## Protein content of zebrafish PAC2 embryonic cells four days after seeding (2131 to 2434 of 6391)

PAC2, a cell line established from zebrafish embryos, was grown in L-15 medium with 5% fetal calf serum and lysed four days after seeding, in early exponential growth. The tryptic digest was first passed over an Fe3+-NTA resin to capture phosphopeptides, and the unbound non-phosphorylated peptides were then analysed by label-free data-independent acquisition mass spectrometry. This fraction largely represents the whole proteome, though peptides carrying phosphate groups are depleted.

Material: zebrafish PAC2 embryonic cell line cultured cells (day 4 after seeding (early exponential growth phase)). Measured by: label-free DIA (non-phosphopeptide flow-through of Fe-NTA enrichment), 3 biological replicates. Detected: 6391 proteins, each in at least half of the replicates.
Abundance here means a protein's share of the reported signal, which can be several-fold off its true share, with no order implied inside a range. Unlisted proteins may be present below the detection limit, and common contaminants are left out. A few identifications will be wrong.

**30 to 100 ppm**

| symbol | protein name |
| --- | --- |
| A0A8M1QKS9 |  |
| A0A8M1RE49 |  |
| A0A8M1RN22 |  |
| A0A8M2B8M9 |  |
| A0A8M2BGS3 |  |
| A0A8M3AJC2 |  |
| A0A8M3ATA5 |  |
| A0A8M3B539 |  |
| A0A8M6YWU8 |  |
| A0A8M6Z6M9 |  |
| A0A8M9P3I3 |  |
| A0A8M9P606 |  |
| A0A8M9PM25 |  |
| A0A8M9PTS4 |  |
| A0A8M9Q418 |  |
| A0A8M9Q945 |  |
| aak1b | non-specific serine/threonine protein kinase |
| aars2 | Alanine--tRNA ligase |
| abcc4 | Cystic fibrosis transmembrane conductance regulator |
| abcd3a | ATP-binding cassette sub-family D member 3 |
| abi1a | Abl interactor 1a isoform X6 |
| abt1 | Activator of basal transcription 1 |
| acaa1 | 3-ketoacyl-CoA thiolase, peroxisomal |
| add3a | Adducin 3 (gamma) a |
| adka | Adenosine kinase |
| adkb | Adenosine kinase |
| akap13 | A-kinase anchor protein 13 isoform X1 |
| akap1b | A kinase (PRKA) anchor protein 1b |
| alg2 | Alpha-1,3/1,6-mannosyltransferase ALG2 |
| amdhd2 | N-acetylglucosamine-6-phosphate deacetylase |
| anapc1 | Anaphase-promoting complex subunit 1 |
| ankrd28b | Ankyrin repeat domain 28b |
| ap3d1 | AP-3 complex subunit delta-1 |
| apool | MICOS complex subunit |
| arf4b | ADP-ribosylation factor |
| arf6b | ADP-ribosylation factor 6 |
| arfip1 | Arfaptin-1 isoform X1 |
| arhgef15b | Rho guanine nucleotide exchange factor 5 isoform X1 |
| armc6 | Armadillo repeat-containing protein 6 |
| asah1b | Acid ceramidase |
| aspg | asparaginase |
| atad1b | Outer mitochondrial transmembrane helix translocase |
| atp6v0a2b | V-type proton ATPase subunit a |
| atp6v0d1 | V-type proton ATPase subunit d 1 |
| atp6v1e1a | ATPase H+-transporting V1 subunit E1a |
| atp6v1e1b | V-type proton ATPase subunit E 1 |
| avl9 | AVL9 homolog (S. cerevisiase) |
| bckdk | Protein-serine/threonine kinase |
| brd3b | Bromodomain-containing protein 3b isoform X3 |
| bri3bp | Bri3-binding protein |
| camk2b1 | calcium/calmodulin-dependent protein kinase |
| carm1 | Histone-arginine methyltransferase CARM1 |
| casp21 | Caspase 21 |
| ccdc134 | Coiled-coil domain-containing protein 134 |
| cdc34b | E2 ubiquitin-conjugating enzyme |
| cdkal1 | Threonylcarbamoyladenosine tRNA methylthiotransferase |
| chd8 | Chromodomain-helicase-DNA-binding protein 8 |
| chm | Rab proteins geranylgeranyltransferase component A |
| ckap5 | Cytoskeleton-associated protein 5 |
| cln8 | CLN8 transmembrane ER and ERGIC protein |
| cnnm2a | Metal transporter |
| col1a1b | Collagen, type I, alpha 1b isoform X1 |
| col2a1b | Collagen type II, alpha-1b |
| cox15 | Cytochrome c oxidase assembly homolog 15 (yeast) |
| cox6c | Cytochrome c oxidase subunit 6C |
| cox7a2l | Cytochrome c oxidase subunit 7A2-like, mitochondrial |
| cpsf3 | Cleavage and polyadenylation specificity factor subunit 3 |
| cpsf3l | Integrator complex subunit 11 |
| cpt2 | Carnitine O-palmitoyltransferase 2, mitochondrial |
| cstf3 | Cleavage stimulation factor subunit 3 |
| ctsba | Cathepsin B |
| ctsk | Cathepsin K |
| ddx42 | ATP-dependent RNA helicase DDX42 |
| ddx47 | Probable ATP-dependent RNA helicase DDX47 |
| ddx61 | RNA helicase |
| decr1 | 2,4-dienoyl-CoA reductase [(3E)-enoyl-CoA-producing], mitochondrial |
| derl1 | Derlin |
| dhdh | Trans-1,2-dihydrobenzene-1,2-diol dehydrogenase |
| dnajc7 | DnaJ homolog subfamily C member 7 |
| dnph1 | 5-hydroxymethyl-dUMP N-hydrolase |
| dpp7 | Dipeptidyl peptidase 2 |
| dus2 | Dihydrouridine synthase 2 |
| dync1i2b | Dynein, cytoplasmic 1, intermediate chain 2b |
| dync1li1 | Dynein light intermediate chain |
| ece1 | Endothelin-converting enzyme 1 |
| eif4e1c | Eukaryotic translation initiation factor 4E family member 1c |
| elmo3 | Engulfment and cell motility 3 |
| eloa | Elongin-A |
| eml1 | Echinoderm microtubule-associated protein-like 1 isoform X4 |
| enah | Protein enabled homolog |
| erlin1 | Erlin-1 |
| exoc2 | Exocyst complex component 2 |
| exosc2 | Exosome complex component RRP4 |
| F1Q7I7 | Metal transporter |
| fabp7a | Brain-type fatty acid-binding protein |
| fam3c | Protein FAM3C |
| farp2 | FERM, ARHGEF and pleckstrin domain-containing protein 2 |
| fat1a | Protocadherin Fat 1a isoform X5 |
| fbp1a | Fructose-1,6-bisphosphatase 1 |
| fdx1 | Adrenodoxin, mitochondrial |
| fdxr | NADPH:adrenodoxin oxidoreductase, mitochondrial |
| fgfr3 | Fibroblast growth factor receptor |
| fhit | Bis(5'-adenosyl)-triphosphatase |
| fip1l1 | Pre-mRNA 3'-end-processing factor FIP1 |
| fstb | Follistatin b isoform 2 precursor |
| fuca2 | Alpha-L-fucosidase |
| gar1 | H/ACA ribonucleoprotein complex subunit 1 |
| get4 | Golgi to ER traffic protein 4 homolog |
| hagh | Hydroxyacylglutathione hydrolase, mitochondrial |
| heatr3 | HEAT repeat-containing 3 |
| hectd1 | E3 ubiquitin-protein ligase |
| hmbsa | Porphobilinogen deaminase |
| hnrnpa0a | Heterogeneous nuclear ribonucleoprotein A0a |
| hspg2 | Basement membrane-specific heparan sulfate proteoglycan core protein isoform X2 |
| im:7160392 | Uncharacterized protein LOC553299 |
| imp4 | IMP U3 small nucleolar ribonucleoprotein 4 |
| isoc2 | Isochorismatase domain-containing protein 2 |
| itga5 | Integrin alpha-5 precursor |
| itsn2b | Intersectin-2b isoform X1 |
| klc1a | Kinesin light chain |
| klhdc4 | Kelch domain-containing 4 |
| kpna2 | Importin subunit alpha |
| kyat1 | Kynurenine aminotransferase 1 |
| kyat3.2 | Kynurenine--oxoglutarate transaminase 3 |
| lap3 | Cytosol aminopeptidase |
| lnpkb | Endoplasmic reticulum junction formation protein lunapark-B |
| LOC569920 | Ankyrin repeat and LEM domain-containing protein 2 |
| lrrc8ab | Leucine-rich repeat-containing 8 VRAC subunit Ab |
| lsm14ab | C19orf13-like protein |
| magt1 | Dolichyl-diphosphooligosaccharide--protein glycosyltransferase subunit MAGT1 |
| man2c1 | Alpha-mannosidase 2C1 |
| map1ab | Microtubule-associated protein 1A isoform X1 |
| mbnl2 | Muscleblind-like protein 2 isoform D |
| mbnl3 | Muscleblind-like protein 3 isoform X1 |
| mcama | Cell surface glycoprotein MUC18 isoform X2 |
| mgat1a | Alpha-1,3-mannosyl-glycoprotein 2-beta-N-acetylglucosaminyltransferase |
| mgst3b | Glutathione S-transferase 3, mitochondrial |
| mob1ba | MOB kinase activator 1Ba |
| mre11a | Double-strand break repair protein |
| mrgbp | C20orf20 homolog (H. sapiens) |
| mrpl10 | Large ribosomal subunit protein uL10m |
| mrpl21 | Large ribosomal subunit protein bL21m |
| mrpl3 | Large ribosomal subunit protein uL3m |
| mrpl30 | Large ribosomal subunit protein uL30m |
| mrps25 | Small ribosomal subunit protein mS25 |
| mthfd2 | Bifunctional methylenetetrahydrofolate dehydrogenase/cyclohydrolase, mitochondrial |
| mtif2 | Translation initiation factor IF-2, mitochondrial |
| myh14 | Uncharacterized protein myh14 isoform X1 |
| naa15b | N-alpha-acetyltransferase 15, NatA auxiliary subunit b |
| ndufa13 | NADH dehydrogenase [ubiquinone] 1 alpha subcomplex subunit 13 |
| ndufs7 | NADH dehydrogenase [ubiquinone] iron-sulfur protein 7, mitochondrial |
| nfatc1 | Nuclear factor of activated T-cells calcineurin-dependent 1 |
| nit2 | omega-amidase |
| nmd3 | 60S ribosomal export protein NMD3 |
| nmt2 | Glycylpeptide N-tetradecanoyltransferase 2 |
| noc2l | Nucleolar complex protein 2 homolog isoform X1 |
| nol10 | Nucleolar protein 10 |
| nop14 | Nop14-like |
| nploc4 | Nuclear protein localization protein 4 homolog |
| nucb1 | Nucleobindin-1 |
| ociad1 | OCIA domain-containing protein 1 |
| ogal | protein O-GlcNAcase |
| opa1 | Dynamin-like GTPase OPA1, mitochondrial |
| orc1 | Origin recognition complex subunit 1 |
| osbpl9 | Oxysterol-binding protein |
| ostc | Oligosaccharyltransferase complex subunit ostc |
| pak1 | non-specific serine/threonine protein kinase |
| pars2 | Probable proline--tRNA ligase, mitochondrial |
| pbxip1b | Pre-B-cell leukemia homeobox interacting protein 1b isoform X3 |
| pcyt2 | ethanolamine-phosphate cytidylyltransferase |
| pde6d | Retinal rod rhodopsin-sensitive cGMP 3',5'-cyclic phosphodiesterase subunit delta |
| pdgfrb | Platelet-derived growth factor receptor alpha |
| pdhx | Dihydrolipoamide acetyltransferase component of pyruvate dehydrogenase complex |
| pdk1 | Protein-serine/threonine kinase |
| pdxkb | Pyridoxal kinase |
| pdzk1 | Na(+)/H(+) exchange regulatory cofactor NHE-RF3 |
| pfkpb | ATP-dependent 6-phosphofructokinase |
| pgm1 | Phosphoglucomutase-1 |
| phospho2 | Phosphatase, orphan 2 |
| pik3c2a | Phosphatidylinositol 4-phosphate 3-kinase C2 domain-containing subunit alpha |
| pkp3a | Plakophilin-3a isoform X2 |
| plk1 | Serine/threonine-protein kinase PLK |
| plpbp | Pyridoxal phosphate homeostasis protein |
| plrg1 | Pleiotropic regulator 1 |
| pmm2 | Phosphomannomutase |
| pold1 | DNA polymerase |
| pole2 | DNA polymerase epsilon subunit |
| polr2h | DNA-directed RNA polymerases I, II, and III subunit RPABC3 |
| ppie | Peptidyl-prolyl cis-trans isomerase E |
| ppme1 | Protein phosphatase methylesterase 1 |
| ppp2r5cb | Serine/threonine protein phosphatase 2A regulatory subunit |
| ppp2r5ea | Serine/threonine protein phosphatase 2A regulatory subunit |
| ppp2r5eb | Serine/threonine protein phosphatase 2A regulatory subunit |
| ppwd1 | peptidylprolyl isomerase |
| praf2 | PRA1 family protein |
| prkcdb | Protein kinase C delta type |
| prss59 | Serine protease 16 |
| psmd10 | 26S proteasome non-ATPase regulatory subunit 10 |
| ptp4a2b | Protein tyrosine phosphatase 4A2b |
| ptpa | Serine/threonine-protein phosphatase 2A activator |
| pycr3 | Pyrroline-5-carboxylate reductase 3 |
| qdprb.1 | Dihydropteridine reductase |
| qkia | Protein quaking-A |
| qpctla | Glutaminyl-peptide cyclotransferase |
| rab14 | Ras-related protein Rab-14 |
| rab32a | Ras-related protein Rab |
| rab3gap1 | Rab3 GTPase-activating protein catalytic subunit |
| rab41 | RAB41, member RAS oncogene family |
| rab5b | RAB5B, member RAS oncogene family |
| rab7b | RAB7b, member RAS oncogene family |
| ralbb | small monomeric GTPase |
| rbbp5 | Retinoblastoma-binding protein 5 |
| rbm22 | Pre-mRNA-splicing factor RBM22 |
| rbm6 | Uncharacterized protein rbm6 isoform X1 |
| rela | Transcription factor p65 isoform X1 |
| rfc1 | Replication factor C subunit 1 |
| rhoaa/rhoac | Rho-related GTP-binding protein RhoA-A |
| rhogc | Rho-related GTP-binding protein RhoG |
| rhot1a | Mitochondrial Rho GTPase 1-A |
| rnmt | mRNA cap guanine-N(7) methyltransferase |
| ror1 | Inactive tyrosine-protein kinase transmembrane receptor ROR1 |
| rpap1 | RNA polymerase II-associated protein 1 |
| rpe | Ribulose-phosphate 3-epimerase |
| rpl38 | Large ribosomal subunit protein eL38 |
| rragcb | Ras-related GTP-binding protein |
| rwdd1 | RWD domain-containing protein 1 |
| samd4a | Protein Smaug homolog 1 |
| sbno1 | Protein strawberry notch homolog 1 |
| scaf4a | SR-related CTD-associated factor 4a |
| scamp1 | Secretory carrier-associated membrane protein |
| sco1 | Protein SCO1 homolog, mitochondrial |
| sdha | Succinate dehydrogenase [ubiquinone] flavoprotein subunit, mitochondrial |
| sdr16c5a | Short chain dehydrogenase/reductase family 16C, member 5a |
| sephs3 | Selenide, water dikinase 3 |
| septin6 | Septin |
| setd6 | N-lysine methyltransferase setd6 |
| setd7 | Histone-lysine N-methyltransferase SETD7 |
| sfxn2 | Sidoreflexin |
| sh3bp4a | SH3 domain-binding protein 4-A |
| si:ch211-140m22.7 | ATP synthase peripheral stalk subunit F6, mitochondrial |
| si:ch211-196c10.15 | Si:ch211-196c10.15 |
| si:dkey-172m14.1 | Uncharacterized protein LOC567451 |
| si:dkey-261m9.12 | Histone H1 |
| sirt2 | NAD-dependent protein deacetylase |
| slc25a19 | Mitochondrial thiamine pyrophosphate carrier |
| slirp | SRA stem-loop-interacting RNA-binding protein |
| snx4 | Snx4 protein |
| sorbs3 | Vinexin |
| sort1a | Sortilin |
| sptlc1 | Serine palmitoyltransferase 1 |
| src | Proto-oncogene tyrosine-protein kinase Src |
| srp9 | Signal recognition particle 9 kDa protein |
| srpk1b | non-specific serine/threonine protein kinase |
| srpra | SRP receptor subunit alpha |
| ssuh2 | Protein SSUH2 homolog |
| ssuh2.2 | Ssu-2 homolog, tandem duplicate 2 |
| stx12 | Syntaxin-12 |
| suclg2 | Succinate--CoA ligase [GDP-forming] subunit beta, mitochondrial |
| surf6 | Kynurenine aminotransferase 1 |
| tacc1 | Transforming acidic coiled-coil-containing protein 1 isoform X1 |
| tbc1d17 | TBC1 domain family member 15 |
| tbk1 | Serine/threonine-protein kinase TBK1 |
| tcea1 | Transcription elongation factor |
| tcerg1a | Transcription elongation regulator 1 |
| tg | Thyroglobulin |
| tgfb3 | Transforming growth factor beta |
| thyn1 | Thymocyte nuclear protein 1 |
| tlcd2 | TLC domain-containing protein 2 |
| tm9sf5 | Transmembrane 9 superfamily member |
| tmem11 | Transmembrane protein 11, mitochondrial |
| tmem14ca | Transmembrane protein 14C |
| tmx2b | Thioredoxin-related transmembrane protein 2-B |
| tns1b | Tensin-1 isoform X22 |
| tom1l2b | TOM1-like protein 2 isoform X2 |
| tomm22 | Mitochondrial import receptor subunit TOM22 homolog |
| tpm4b | Tropomyosin 4b |
| trappc12 | Trafficking protein particle complex subunit 12 |
| trim101 | RING-type E3 ubiquitin transferase |
| trim25 | RING-type E3 ubiquitin transferase |
| tubgcp2 | Gamma-tubulin complex component |
| tut1 | Speckle targeted PIP5K1A-regulated poly(A) polymerase |
| ubfd1 | Ubiquitin domain-containing protein UBFD1 isoform X1 |
| ubqln4 | Ubiquilin-4 |
| ubxn4 | UBX domain-containing protein 4 |
| uqcrh | Cytochrome b-c1 complex subunit 6 |
| uqcrq | Cytochrome b-c1 complex subunit 8 |
| vapal | Vesicle-associated membrane protein-associated protein A |
| vipas39 | Spermatogenesis-defective protein 39 homolog |
| vps26c | Vacuolar protein sorting-associated protein 26C |
| vps51 | Vacuolar protein sorting-associated protein 51 homolog |
| wdr26 | WD repeat-containing protein 26 |
| wdr46 | WD repeat-containing protein 46 |
| wdr48 | WD repeat-containing protein 48 |
| wdr75 | WD repeat-containing protein 75 |
| wipi1 | WD repeat domain phosphoinositide-interacting protein 1 isoform X1 |
| xrcc5 | X-ray repair cross-complementing protein 5 |
| yrdc | Threonylcarbamoyl-AMP synthase |
| zc3h15 | Zinc finger CCCH domain-containing protein 15 |
| zgc:101569 | Uncharacterized protein LOC449822 isoform 1 |
| zgc:55781 | UPF0415 protein C7orf25 homolog |
| zgc:66433 | Zgc:66433 |
| zgc:85777 | Zgc:85777 |
| znf318 | Zinc finger protein 318 |
| znf622 | Cytoplasmic 60S subunit biogenesis factor ZNF622 |